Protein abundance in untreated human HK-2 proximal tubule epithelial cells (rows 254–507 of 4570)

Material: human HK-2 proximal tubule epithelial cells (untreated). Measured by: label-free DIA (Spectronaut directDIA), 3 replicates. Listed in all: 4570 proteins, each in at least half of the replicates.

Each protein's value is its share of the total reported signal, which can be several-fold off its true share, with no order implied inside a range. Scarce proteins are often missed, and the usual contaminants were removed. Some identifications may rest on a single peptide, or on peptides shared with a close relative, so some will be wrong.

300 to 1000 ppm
AARS1 (Alanine--tRNA ligase, cytoplasmic) [P49588]; ABCF2 (ATP-binding cassette sub-family F member 2) [Q9UG63]; ACADL (Long-chain specific acyl-CoA dehydrogenase, mitochondrial) [P28330]; ACAT2 (Acetyl-CoA acetyltransferase, cytosolic) [Q9BWD1]; ACLY (ATP-citrate synthase) [P53396]; ACOT7 (Cytosolic acyl coenzyme A thioester hydrolase) [O00154]; ACP1 (Low molecular weight phosphotyrosine protein phosphatase) [P24666]; ACTN1 (Alpha-actinin-1) [P12814]; ACTN4 (Alpha-actinin-4) [O43707]; ACTR3 (Actin-related protein 3) [P61158]; ADSL (Adenylosuccinate lyase) [P30566]; ADSS2 (Adenylosuccinate synthetase isozyme 2) [P30520]; AGA (N(4)-(beta-N-acetylglucosaminyl)-L-asparaginase) [P20933]; AIMP1 (Aminoacyl tRNA synthase complex-interacting multifunctional protein 1) [Q12904]; AK2 (Adenylate kinase 2, mitochondrial) [P54819]; AK3 (GTP:AMP phosphotransferase AK3, mitochondrial) [Q9UIJ7]; AKR1A1 (Aldo-keto reductase family 1 member A1) [P14550].
ALDH18A1 (Delta-1-pyrroline-5-carboxylate synthase) [P54886]; ALDH2 (Aldehyde dehydrogenase, mitochondrial) [P05091]; ALDOC (Fructose-bisphosphate aldolase C) [P09972]; ALYREF (THO complex subunit 4) [Q86V81]; ANXA3 (Annexin A3) [P12429]; ARPC5 (Actin-related protein 2/3 complex subunit 5) [O15511]; ARPC5L (Actin-related protein 2/3 complex subunit 5-like protein) [Q9BPX5]; ASNS (Asparagine synthetase [glutamine-hydrolyzing]) [P08243]; ATIC (Bifunctional purine biosynthesis protein ATIC) [P31939]; ATP5F1D (ATP synthase F(1) complex subunit delta, mitochondrial) [P30049]; ATP5PB (ATP synthase peripheral stalk subunit b, mitochondrial) [P24539]; ATP6V0D1 (V-type proton ATPase subunit d 1) [P61421]; ATP6V1E1 (V-type proton ATPase subunit E 1) [P36543]; BTF3 (Transcription factor BTF3) [P20290]; CAND1 (Cullin-associated NEDD8-dissociated protein 1) [Q86VP6]; CAPZA1 (F-actin-capping protein subunit alpha-1) [P52907]; CBX3 (Chromobox protein homolog 3) [Q13185].
CCT3 (T-complex protein 1 subunit gamma) [P49368]; CCT4 (T-complex protein 1 subunit delta) [P50991]; CCT6A (T-complex protein 1 subunit zeta) [P40227]; CCT6B (T-complex protein 1 subunit zeta-2) [Q92526]; CCT7 (T-complex protein 1 subunit eta) [Q99832]; CDC37 (Hsp90 co-chaperone Cdc37) [Q16543]; CDK1 (Cyclin-dependent kinase 1) [P06493]; CDKN2C (Cyclin-dependent kinase 4 inhibitor C) [P42773]; CHCHD3 (MICOS complex subunit MIC19) [Q9NX63]; CHMP4B (Charged multivesicular body protein 4b) [Q9H444]; CHTOP (Chromatin target of PRMT1 protein) [Q9Y3Y2]; CNN3 (Calponin-3) [Q15417]; COPA (Coatomer subunit alpha) [P53621]; CORO1B (Coronin-1B) [Q9BR76]; CRYAB (Alpha-crystallin B chain) [P02511]; CSE1L (Exportin-2) [P55060]; CTPS1 (CTP synthase 1) [P17812].
CYC1 (Cytochrome c1, heme protein, mitochondrial) [P08574]; CYCS (Cytochrome c) [P99999]; CYRIB (CYFIP-related Rac1 interactor B) [Q9NUQ9]; DAP (Death-associated protein 1) [P51397]; DBN1 (Drebrin) [Q16643]; DCTN2 (Dynactin subunit 2) [Q13561]; DDAH2 (Putative hydrolase DDAH2) [O95865]; DDOST (Dolichyl-diphosphooligosaccharide--protein glycosyltransferase 48 kDa subunit) [P39656]; DDX3X (ATP-dependent RNA helicase DDX3X) [O00571]; DHX15 (ATP-dependent RNA helicase DHX15) [O43143]; DHX9 (ATP-dependent RNA helicase A) [Q08211]; DLST (Dihydrolipoyllysine-residue succinyltransferase component of 2-oxoglutarate dehydrogenase complex, mitochondrial) [P36957]; DSTN (Destrin) [P60981]; DYNC1H1 (Cytoplasmic dynein 1 heavy chain 1) [Q14204]; EDF1 (Endothelial differentiation-related factor 1) [O60869]; EIF1 (Eukaryotic translation initiation factor 1) [P41567]; EIF2S1 (Eukaryotic translation initiation factor 2 subunit 1) [P05198].
EIF3A (Eukaryotic translation initiation factor 3 subunit A) [Q14152]; EIF3B (Eukaryotic translation initiation factor 3 subunit B) [P55884]; EIF3C (Eukaryotic translation initiation factor 3 subunit C) [Q99613]; EIF3F (Eukaryotic translation initiation factor 3 subunit F) [O00303]; EIF3I (Eukaryotic translation initiation factor 3 subunit I) [Q13347]; EIF4A3 (Eukaryotic initiation factor 4A-III) [P38919]; EIF4B (Eukaryotic translation initiation factor 4B) [P23588]; EIF4EBP1 (Eukaryotic translation initiation factor 4E-binding protein 1) [Q13541]; EIF4G1 (Eukaryotic translation initiation factor 4 gamma 1) [Q04637]; EIF4H (Eukaryotic translation initiation factor 4H) [Q15056]; ELOC (Elongin-C) [Q15369]; ENO2 (Gamma-enolase) [P09104]; ERLIN2 (Erlin-2) [O94905]; ESD (S-formylglutathione hydrolase) [P10768]; ETF1 (Eukaryotic peptide chain release factor subunit 1) [P62495]; ETFA (Electron transfer flavoprotein subunit alpha, mitochondrial) [P13804]; ETFB (Electron transfer flavoprotein subunit beta) [P38117].
EZR (Ezrin) [P15311]; FLNA (Filamin-A) [P21333]; FLNC (Filamin-C) [Q14315]; G3BP1 (Ras GTPase-activating protein-binding protein 1) [Q13283]; GARS1 (Glycine--tRNA ligase) [P41250]; GART (Trifunctional purine biosynthetic protein adenosine-3) [P22102]; GASK1A (Golgi-associated kinase 1A) [Q9UFP1]; GCN1 (Stalled ribosome sensor GCN1) [Q92616]; GDI1 (Rab GDP dissociation inhibitor alpha) [P31150]; GFM1 (Elongation factor G, mitochondrial) [Q96RP9]; GLUD1 (Glutamate dehydrogenase 1, mitochondrial) [P00367]; GMPS (GMP synthase [glutamine-hydrolyzing]) [P49915]; GNAI2 (Guanine nucleotide-binding protein G(i) subunit alpha-2) [P04899]; GPI (Glucose-6-phosphate isomerase) [P06744]; GRPEL1 (GrpE protein homolog 1, mitochondrial) [Q9HAV7]; GSR (Glutathione reductase, mitochondrial) [P00390]; H1-0 (Histone H1.0) [P07305].
H2BC26 (Histone H2B type 3-B) [Q8N257]; HACL1 (2-hydroxyacyl-CoA lyase 1) [Q9UJ83]; HDAC1 (Histone deacetylase 1) [Q13547]; HNRNPA3 (Heterogeneous nuclear ribonucleoprotein A3) [P51991]; HNRNPAB (Heterogeneous nuclear ribonucleoprotein A/B) [Q99729]; HNRNPUL2 (Heterogeneous nuclear ribonucleoprotein U-like protein 2) [Q1KMD3]; HSPA4 (Heat shock 70 kDa protein 4) [P34932]; HSPB1 (Heat shock protein beta-1) [P04792]; HYOU1 (Hypoxia up-regulated protein 1) [Q9Y4L1]; IDH1 (Isocitrate dehydrogenase [NADP] cytoplasmic) [O75874]; IGF2BP2 (Insulin-like growth factor 2 mRNA-binding protein 2) [Q9Y6M1]; IMMT (MICOS complex subunit MIC60) [Q16891]; JPT1 (Jupiter microtubule associated homolog 1) [Q9UK76]; KHDRBS1 (KH domain-containing, RNA-binding, signal transduction-associated protein 1) [Q07666]; LAMP1 (Lysosome-associated membrane glycoprotein 1) [P11279]; LAP3 (Cytosol aminopeptidase) [P28838]; LASP1 (LIM and SH3 domain protein 1) [Q14847].
LGALS1 (Galectin-1) [P09382]; LONP1 (Lon protease homolog, mitochondrial) [P36776]; LUC7L (Putative RNA-binding protein Luc7-like 1) [Q9NQ29]; LUC7L2 (Putative RNA-binding protein Luc7-like 2) [Q9Y383]; LYZ (Lysozyme C) [P61626]; MAP1B (Microtubule-associated protein 1B) [P46821]; MAPK1 (Mitogen-activated protein kinase 1) [P28482]; MAT2A (S-adenosylmethionine synthase isoform type-2) [P31153]; MATR3 (Matrin-3) [P43243]; MBNL1 (Muscleblind-like protein 1) [Q9NR56]; MBNL2 (Muscleblind-like protein 2) [Q5VZF2]; MCM3 (DNA replication licensing factor MCM3) [P25205]; MCM4 (DNA replication licensing factor MCM4) [P33991]; MCM5 (DNA replication licensing factor MCM5) [P33992]; MCM6 (DNA replication licensing factor MCM6) [Q14566]; MSN (Moesin) [P26038]; MTAP (S-methyl-5'-thioadenosine phosphorylase) [Q13126].
MYG1 (MYG1 exonuclease) [Q9HB07]; MYH10 (Myosin-10) [P35580]; MYO18A (Unconventional myosin-XVIIIa) [Q92614]; NAP1L4 (Nucleosome assembly protein 1-like 4) [Q99733]; NASP (Nuclear autoantigenic sperm protein) [P49321]; NCL (Nucleolin) [P19338]; NDUFS1 (NADH-ubiquinone oxidoreductase 75 kDa subunit, mitochondrial) [P28331]; NEDD8 (Ubiquitin-like protein NEDD8) [Q15843]; NMT1 (Glycylpeptide N-tetradecanoyltransferase 1) [P30419]; NUDT21 (Cleavage and polyadenylation specificity factor subunit 5) [O43809]; NUTF2 (Nuclear transport factor 2) [P61970]; OTUB1 (Ubiquitin thioesterase OTUB1) [Q96FW1]; OXCT1 (Succinyl-CoA:3-ketoacid coenzyme A transferase 1, mitochondrial) [P55809]; P4HB (Protein disulfide-isomerase) [P07237]; PA2G4 (Proliferation-associated protein 2G4) [Q9UQ80]; PABPN1 (Polyadenylate-binding protein 2) [Q86U42]; PAICS (Bifunctional phosphoribosylaminoimidazole carboxylase/phosphoribosylaminoimidazole succinocarboxamide synthetase) [P22234].
PAK2 (Serine/threonine-protein kinase PAK 2) [Q13177]; PAXBP1 (PAX3- and PAX7-binding protein 1) [Q9Y5B6]; PCK2 (Phosphoenolpyruvate carboxykinase [GTP], mitochondrial) [Q16822]; PDHA1 (Pyruvate dehydrogenase E1 component subunit alpha, somatic form, mitochondrial) [P08559]; PDIA6 (Protein disulfide-isomerase A6) [Q15084]; PGRMC1 (Membrane-associated progesterone receptor component 1) [O00264]; PNN (Pinin) [Q9H307]; POLR2A (DNA-directed RNA polymerase II subunit RPB1) [P24928]; PPIB (Peptidyl-prolyl cis-trans isomerase B) [P23284]; PPID (Peptidyl-prolyl cis-trans isomerase D) [Q08752]; PPIL4 (Peptidyl-prolyl cis-trans isomerase-like 4) [Q8WUA2]; PPP1CC (Serine/threonine-protein phosphatase PP1-gamma catalytic subunit) [P36873]; PRDX2 (Peroxiredoxin-2) [P32119]; PRKAR1A (cAMP-dependent protein kinase type I-alpha regulatory subunit) [P10644]; PSMA1 (Proteasome subunit alpha type-1) [P25786]; PSMA2 (Proteasome subunit alpha type-2) [P25787]; PSMA3 (Proteasome subunit alpha type-3) [P25788].
PSMA5 (Proteasome subunit alpha type-5) [P28066]; PSMA7 (Proteasome subunit alpha type-7) [O14818]; PSMB4 (Proteasome subunit beta type-4) [P28070]; PSMB6 (Proteasome subunit beta type-6) [P28072]; PSMC1 (26S proteasome regulatory subunit 4) [P62191]; PSMC2 (26S proteasome regulatory subunit 7) [P35998]; PSMC4 (26S proteasome regulatory subunit 6B) [P43686]; PSMD2 (26S proteasome non-ATPase regulatory subunit 2) [Q13200]; PSMD9 (26S proteasome non-ATPase regulatory subunit 9) [O00233]; PTMS (Parathymosin) [P20962]; PUF60 (Poly(U)-binding-splicing factor PUF60) [Q9UHX1]; PYCR3 (Pyrroline-5-carboxylate reductase 3) [Q53H96]; RAB11B (Ras-related protein Rab-11B) [Q15907]; RAB7A (Ras-related protein Rab-7a) [P51149]; RAC1 (Ras-related C3 botulinum toxin substrate 1) [P63000]; RALY (RNA-binding protein Raly) [Q9UKM9]; RBBP4 (Histone-binding protein RBBP4) [Q09028].
RBM14 (RNA-binding protein 14) [Q96PK6]; RBM39 (RNA-binding protein 39) [Q14498]; RBM8A (RNA-binding protein 8A) [Q9Y5S9]; RCC2 (Protein RCC2) [Q9P258]; RFC4 (Replication factor C subunit 4) [P35249]; RPL17 (Large ribosomal subunit protein uL22) [P18621]; RPL18 (Large ribosomal subunit protein eL18) [Q07020]; RPL18A (Large ribosomal subunit protein eL20) [Q02543]; RPL23A (Large ribosomal subunit protein uL23) [P62750]; RPL27 (Large ribosomal subunit protein eL27) [P61353]; RPL27A (Large ribosomal subunit protein uL15) [P46776]; RPL29 (Large ribosomal subunit protein eL29) [P47914]; RPL34 (Large ribosomal subunit protein eL34) [P49207]; RPL36A (Large ribosomal subunit protein eL42) [P83881]; RPLP0 (Large ribosomal subunit protein uL10) [P05388]; RPS10 (Small ribosomal subunit protein eS10) [P46783]; RPS24 (Small ribosomal subunit protein eS24) [P62847].
RPS27A (Ubiquitin-ribosomal protein eS31 fusion protein) [P62979]; RPS5 (Small ribosomal subunit protein uS7) [P46782]; RPS9 (Small ribosomal subunit protein uS4) [P46781]; RUVBL1 (RuvB-like 1) [Q9Y265]; SAFB (Scaffold attachment factor B1) [Q15424]; SARNP (SAP domain-containing ribonucleoprotein) [P82979]; SARS1 (Serine--tRNA ligase, cytoplasmic) [P49591]; SDHA (Succinate dehydrogenase [ubiquinone] flavoprotein subunit, mitochondrial) [P31040]; SEC61B (Protein transport protein Sec61 subunit beta) [P60468]; SEPTIN2 (Septin-2) [Q15019]; SERPINH1 (Serpin H1) [P50454]; SET (Protein SET) [Q01105]; SH3BGRL3 (SH3 domain-binding glutamic acid-rich-like protein 3) [Q9H299]; SH3GL1 (Endophilin-A2) [Q99961]; SND1 (Staphylococcal nuclease domain-containing protein 1) [Q7KZF4]; SNRPB (Small nuclear ribonucleoprotein-associated proteins B and B') [P14678]; SNRPD2 (Small nuclear ribonucleoprotein Sm D2) [P62316].
SNRPF (Small nuclear ribonucleoprotein F) [P62306]; SNU13 (NHP2-like protein 1) [P55769]; SNX2 (Sorting nexin-2) [O60749]; SNX3 (Sorting nexin-3) [O60493]; SON (Protein SON) [P18583]; SRSF5 (Serine/arginine-rich splicing factor 5) [Q13243]; SRSF7 (Serine/arginine-rich splicing factor 7) [Q16629]; STMN2 (Stathmin-2) [Q93045]; SUMO3/SUMO2 (Small ubiquitin-related modifier 3) [P55854]; SUPT4H1 (Transcription elongation factor SPT4) [P63272]; SYNCRIP (Heterogeneous nuclear ribonucleoprotein Q) [O60506]; TAGLN2 (Transgelin-2) [P37802]; THRAP3 (Thyroid hormone receptor-associated protein 3) [Q9Y2W1]; TIMM13 (Mitochondrial import inner membrane translocase subunit Tim13) [Q9Y5L4]; TLN1 (Talin-1) [Q9Y490]; TMED10 (Transmembrane emp24 domain-containing protein 10) [P49755]; TPT1 (Translationally-controlled tumor protein) [P13693].
TRAP1 (Heat shock protein 75 kDa, mitochondrial) [Q12931]; TRIM28 (Transcription intermediary factor 1-beta) [Q13263]; TUBA4A (Tubulin alpha-4A chain) [P68366]; TUFM (Elongation factor Tu, mitochondrial) [P49411]; TXNL1 (Thioredoxin-like protein 1) [O43396]; UBE2I (SUMO-conjugating enzyme UBC9) [P63279]; UBE2M (NEDD8-conjugating enzyme Ubc12) [P61081]; UBE2N (Ubiquitin-conjugating enzyme E2 N) [P61088]; UBXN1 (UBX domain-containing protein 1) [Q04323]; UGP2 (UTP--glucose-1-phosphate uridylyltransferase) [Q16851]; UQCRC1 (Cytochrome b-c1 complex subunit 1, mitochondrial) [P31930]; USP5 (Ubiquitin carboxyl-terminal hydrolase 5) [P45974]; VCL (Vinculin) [P18206]; XPNPEP1 (Xaa-Pro aminopeptidase 1) [Q9NQW7]; YARS1 (Tyrosine--tRNA ligase, cytoplasmic) [P54577]; YBX1 (Y-box-binding protein 1) [P67809].